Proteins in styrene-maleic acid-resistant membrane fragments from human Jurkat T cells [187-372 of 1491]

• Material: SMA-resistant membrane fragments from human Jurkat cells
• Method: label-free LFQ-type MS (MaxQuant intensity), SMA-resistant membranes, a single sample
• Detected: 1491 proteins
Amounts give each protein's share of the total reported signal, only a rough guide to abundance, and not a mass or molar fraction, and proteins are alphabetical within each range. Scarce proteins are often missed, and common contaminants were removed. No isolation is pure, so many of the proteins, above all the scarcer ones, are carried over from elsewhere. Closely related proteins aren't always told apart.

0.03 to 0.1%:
Gene	Name	Annotated in
ACLY	ATP-citrate synthase	cytoplasm and cytosol
ADA	Adenosine deaminase	cell membrane and cell junction
ALDOC	Fructose-bisphosphate aldolase C	
ALYREF	THO complex subunit 4	nucleus and cytoplasm
ANXA6	Annexin A6	cytoplasm and melanosome
ATP2A2	Sarcoplasmic/endoplasmic reticulum calcium ATPase 2	endoplasmic reticulum and sarcoplasmic reticulum membrane
ATP2B4	Plasma membrane calcium-transporting ATPase 4	cell membrane and cell projection
CAPZA1	F-actin-capping protein subunit alpha-1	cytoplasm and cytoskeleton
CCT7	T-complex protein 1 subunit eta	cytoplasm
CYRIB	CYFIP-related Rac1 interactor B	membrane and mitochondrion
DDX5	Probable ATP-dependent RNA helicase DDX5	nucleus and nucleolus
DHX9	ATP-dependent RNA helicase A	nucleus and nucleoplasm
DPYSL2	Dihydropyrimidinase-related protein 2	cytoplasm and cytosol
EEF1D	Elongation factor 1-delta	nucleus
EIF4A1	Eukaryotic initiation factor 4A-I	cytoplasm and perinuclear region
EIF5A/EIF5AL1	Eukaryotic translation initiation factor 5A-1	cytoplasm and nucleus
GANAB	Neutral alpha-glucosidase AB	endoplasmic reticulum and Golgi
GDI2	Rab GDP dissociation inhibitor beta	cytoplasm and membrane
H1-3	Histone H1.3	nucleus and chromosome
HNRNPA3	Heterogeneous nuclear ribonucleoprotein A3	nucleus
HNRNPD	Heterogeneous nuclear ribonucleoprotein D0	nucleus and cytoplasm
HNRNPL	Heterogeneous nuclear ribonucleoprotein L	nucleus and nucleoplasm
HRAS	GTPase HRas	cell membrane and Golgi
HSP90B1	Endoplasmin	endoplasmic reticulum and sarcoplasmic reticulum lumen
LBR		
LSAMP	Limbic system-associated membrane protein	cell membrane
MACROH2A1	Core histone macro-H2A.1	nucleus and chromosome
MATR3	Matrin-3	nucleus
MIF	Macrophage migration inhibitory factor	secreted and cytoplasm
MT-CO1	Cytochrome c oxidase subunit 1	mitochondrion
MTFP1	Mitochondrial fission process protein 1	mitochondrion
MYH10	Myosin-10	cell projection and lamellipodium
PARP1	Poly [ADP-ribose] polymerase 1	chromosome and nucleus
PCBP1	Poly(rC)-binding protein 1	nucleus and cytoplasm
PDCD6IP	Programmed cell death 6-interacting protein	cytoplasm and cytosol
PDIA3	Protein disulfide-isomerase A3	endoplasmic reticulum and melanosome
PEA15	Astrocytic phosphoprotein PEA-15	cytoplasm
PTBP1	Polypyrimidine tract-binding protein 1	nucleus
PTMA	Prothymosin alpha	nucleus
RAB7A	Ras-related protein Rab-7a	cytoplasmic vesicle and phagosome membrane
RAC2	Ras-related C3 botulinum toxin substrate 2	cytoplasm
RPL12	Large ribosomal subunit protein uL11	cytoplasm
RPL18	Large ribosomal subunit protein eL18	cytoplasm and cytosol
RPL23A	Large ribosomal subunit protein uL23	cytoplasm and nucleus
RPL3	Large ribosomal subunit protein uL3	nucleus and nucleolus
RPL6	Large ribosomal subunit protein eL6	cytoplasm and cytosol
RPLP0	Large ribosomal subunit protein uL10	nucleus and cytoplasm
RPN1	Dolichyl-diphosphooligosaccharide--protein glycosyltransferase subunit 1	endoplasmic reticulum and melanosome
RPS12	Small ribosomal subunit protein eS12	cytoplasm and nucleus
RPS16	Small ribosomal subunit protein uS9	cytoplasm and nucleus
RPS2	Small ribosomal subunit protein uS5	cytoplasm and nucleus
RPS4X	Small ribosomal subunit protein eS4, X isoform	cytoplasm and nucleus
RPS5	Small ribosomal subunit protein uS7	cytoplasm and nucleus
RPS8	Small ribosomal subunit protein eS8	cytoplasm and membrane
SERBP1	SERPINE1 mRNA-binding protein 1	cytoplasm and nucleus
SIT1	Signaling threshold-regulating transmembrane adapter 1	cell membrane
SLC25A4	ADP/ATP translocase 1	mitochondrion and membrane
SLC2A1	Solute carrier family 2, facilitated glucose transporter member 1	cell membrane and melanosome
STMN1	Stathmin	cytoplasm and cytoskeleton
SVIP	Small VCP/p97-interacting protein	membrane and smooth endoplasmic reticulum membrane
TAGLN2	Transgelin-2	
TMSB4X	Thymosin beta-4	cytoplasm and cytoskeleton
TPI1	Triosephosphate isomerase	cytoplasm
TRIM28	Transcription intermediary factor 1-beta	nucleus
TXN	Thioredoxin	nucleus and cytoplasm
VAT1	Synaptic vesicle membrane protein VAT-1 homolog	cytoplasm and mitochondrion
XRCC5	X-ray repair cross-complementing protein 5	nucleus and nucleolus
YWHAE	14-3-3 protein epsilon	nucleus and cytoplasm

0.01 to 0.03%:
Symbol	Protein name	Annotated in
ACTN4	Alpha-actinin-4	nucleus and cytoplasm
AMY1A/AMY1C/AMY1B/…	Alpha-amylase 1A	secreted
ANP32A	Acidic leucine-rich nuclear phosphoprotein 32 family member A	nucleus and cytoplasm
ATIC	Bifunctional purine biosynthesis protein ATIC	cytoplasm and cytosol
ATP1B3	Sodium/potassium-transporting ATPase subunit beta-3	apical cell membrane and basolateral cell membrane
B4DVJ0	Glucose-6-phosphate isomerase	
BSG	Basigin	melanosome and cell membrane
C1QBP	Complement component 1 Q subcomponent-binding protein, mitochondrial	mitochondrion and nucleus
CALM3/CALM2/CALM1	Calmodulin-3	cytoplasm and cytoskeleton
CAP1	Adenylyl cyclase-associated protein 1	cell membrane
CAT	Catalase	peroxisome
CCNYL1	Cyclin-Y-like protein 1	cell membrane
CCT4	T-complex protein 1 subunit delta	cytoplasm and melanosome
CD58	Lymphocyte function-associated antigen 3	cell membrane
CDC42	Cell division control protein 42 homolog	cell membrane and cytoplasm
CRNN	Cornulin	cytoplasm
CST1	Cystatin-SN	secreted
CST4	Cystatin-S	secreted
CUL3	Cullin-3	nucleus and Golgi
DDX39B	Spliceosome RNA helicase DDX39B	nucleus and cytoplasm
DERL1	Derlin-1	endoplasmic reticulum
EEF1B2	Elongation factor 1-beta	
ERH	Enhancer of rudimentary homolog	nucleus
EZR	Ezrin	apical cell membrane and cell projection
FLOT1	Flotillin-1	cell membrane and endosome
FUS	RNA-binding protein FUS	nucleus
HIGD2A	HIG1 domain family member 2A, mitochondrial	mitochondrion
HMGB2	High mobility group protein B2	nucleus and chromosome
HNRNPF	Heterogeneous nuclear ribonucleoprotein F	nucleus and nucleoplasm
HSPA4	Heat shock 70 kDa protein 4	cytoplasm
HSPA9	Stress-70 protein, mitochondrial	mitochondrion and nucleus
IDH2	Isocitrate dehydrogenase [NADP], mitochondrial	mitochondrion
IGL@	IGL@ protein	
IGSF8	Immunoglobulin superfamily member 8	cell membrane
IMPDH2	Inosine-5'-monophosphate dehydrogenase 2	cytoplasm and nucleus
KHSRP	Far upstream element-binding protein 2	nucleus and cytoplasm
KPNB1	Importin subunit beta-1	cytoplasm and nucleus
LGALS3BP	Galectin-3-binding protein	secreted and extracellular space
LGALS7	Galectin-7	cytoplasm and nucleus
LIME1	Lck interacting transmembrane adaptor 1	
LYPLA1	Acyl-protein thioesterase 1	cytoplasm and cell membrane
MDH2	Malate dehydrogenase, mitochondrial	mitochondrion
MTHFD1	C-1-tetrahydrofolate synthase, cytoplasmic	cytoplasm
MYL6	Myosin light polypeptide 6	
NACA	Nascent polypeptide-associated complex subunit alpha, muscle-specific form	cytoplasm and nucleus
NASP	Nuclear autoantigenic sperm protein	cytoplasm and nucleus
NDUFA3	NADH dehydrogenase [ubiquinone] 1 alpha subcomplex subunit 3	mitochondrion
NDUFAB1	Acyl carrier protein, mitochondrial	mitochondrion
NDUFB3	NADH dehydrogenase [ubiquinone] 1 beta subcomplex subunit 3	mitochondrion
NDUFB7	NADH dehydrogenase [ubiquinone] 1 beta subcomplex subunit 7	mitochondrion
NDUFC2/NDUFC2-KCTD14	NADH dehydrogenase [ubiquinone] 1 subunit C2	mitochondrion
NDUFS1	NADH-ubiquinone oxidoreductase 75 kDa subunit, mitochondrial	mitochondrion
NDUFS3	NADH dehydrogenase [ubiquinone] iron-sulfur protein 3, mitochondrial	mitochondrion
NDUFS5	NADH dehydrogenase [ubiquinone] iron-sulfur protein 5	mitochondrion
NONO	Non-POU domain-containing octamer-binding protein	nucleus and nucleolus
NRN1	Neuritin	cell membrane and synapse
NUP210	Nuclear pore membrane glycoprotein 210	nucleus and nuclear pore complex
OCC1	Overexpressed in colon carcinoma 1 protein	
OCIAD2	OCIA domain-containing protein 2	endosome and mitochondrion
P4HB	Protein disulfide-isomerase	endoplasmic reticulum and melanosome
PA2G4	Proliferation-associated protein 2G4	cytoplasm and nucleus
PACSIN3	Protein kinase C and casein kinase substrate in neurons protein 3	cytoplasm and cell membrane
PARK7	Parkinson disease protein 7	cell membrane and cytoplasm
PGD	6-phosphogluconate dehydrogenase, decarboxylating	cytoplasm
PGRMC1	Membrane-associated progesterone receptor component 1	microsome membrane and smooth endoplasmic reticulum membrane
PIGR	Polymeric immunoglobulin receptor	cell membrane and secreted
PKP1	Plakophilin-1	cell junction and desmosome
PLP2	Proteolipid protein 2	membrane
PLSCR1	Phospholipid scramblase 1	cell membrane and nucleus
POF1B	Protein POF1B	cell junction and tight junction
PPP2R1A	Serine/threonine-protein phosphatase 2A 65 kDa regulatory subunit A alpha isoform	cytoplasm and nucleus
PRDX2	Peroxiredoxin-2	cytoplasm
PRKDC	DNA-dependent protein kinase catalytic subunit	nucleus and nucleolus
PSMA1	Proteasome subunit alpha type-1	cytoplasm and nucleus
PSMA7	Proteasome subunit alpha type-7	cytoplasm and nucleus
RAB11B/RAB11A	Ras-related protein Rab-11B	recycling endosome membrane and cytoplasmic vesicle
RAB14	Ras-related protein Rab-14	recycling endosome and early endosome membrane
RAB1A	Ras-related protein Rab-1A	Golgi and endoplasmic reticulum
RAP2A	Ras-related protein Rap-2a	midbody and cell projection
RBMX	RNA-binding motif protein, X chromosome	nucleus
RCC2	Protein RCC2	nucleus and nucleolus
RHOA	Transforming protein RhoA	cell membrane and cytoplasm
RPL13	Large ribosomal subunit protein eL13	cytoplasm
RPL14	Large ribosomal subunit protein eL14	
RPL17	Large ribosomal subunit protein uL22	cytoplasm
RPL22	Large ribosomal subunit protein eL22	cytoplasm
RPL5	Large ribosomal subunit protein uL18	cytoplasm and nucleus
RPL7A	Large ribosomal subunit protein eL8	cytoplasm
RPL9	Large ribosomal subunit protein uL6	cytoplasm
RPS10	Small ribosomal subunit protein eS10	cytoplasm and nucleus
RPS11	Small ribosomal subunit protein uS17	cytoplasm and nucleus
RPS13	Small ribosomal subunit protein uS15	cytoplasm and nucleus
RPS20	Small ribosomal subunit protein uS10	cytoplasm
RPS7	Small ribosomal subunit protein eS7	cytoplasm and cytoskeleton
RPS9	Small ribosomal subunit protein uS4	cytoplasm and nucleus
S100A8	Protein S100-A8	secreted and cytoplasm
SEMA7A	Semaphorin-7A	cell membrane
SET	Protein SET	cytoplasm and cytosol
SF3A1	Splicing factor 3A subunit 1	nucleus
SFPQ	Splicing factor, proline- and glutamine-rich	nucleus and cytoplasm
SLC25A1	Tricarboxylate transport protein, mitochondrial	mitochondrion
SLC25A11	Mitochondrial 2-oxoglutarate/malate carrier protein	mitochondrion
SLC25A20	Mitochondrial carnitine/acylcarnitine carrier protein	mitochondrion
SLC25A3	Solute carrier family 25 member 3	mitochondrion
SMR3B	Submaxillary gland androgen-regulated protein 3B	secreted
SND1	Staphylococcal nuclease domain-containing protein 1	cytoplasm and nucleus
SRRM2	Serine/arginine repetitive matrix protein 2	nucleus
SRSF3	Serine/arginine-rich splicing factor 3	nucleus and cytoplasm
SRSF7	Serine/arginine-rich splicing factor 7	nucleus and cytoplasm
SYNCRIP	Heterogeneous nuclear ribonucleoprotein Q	cytoplasm and microsome
SYPL1	Synaptophysin-like protein 1	cytoplasmic vesicle membrane and melanosome
TCP1	T-complex protein 1 subunit alpha	cytoplasm and cytosol
TLN1	Talin-1	cell projection and ruffle membrane
TOMM40	Mitochondrial import receptor subunit TOM40 homolog	mitochondrion
TSPAN7	Tetraspanin-7	membrane
ULBP1	UL16-binding protein 1	cell membrane and endoplasmic reticulum
VAPA	Vesicle-associated membrane protein-associated protein A	endoplasmic reticulum and cell membrane
XPNPEP2	Xaa-Pro aminopeptidase 2	cell membrane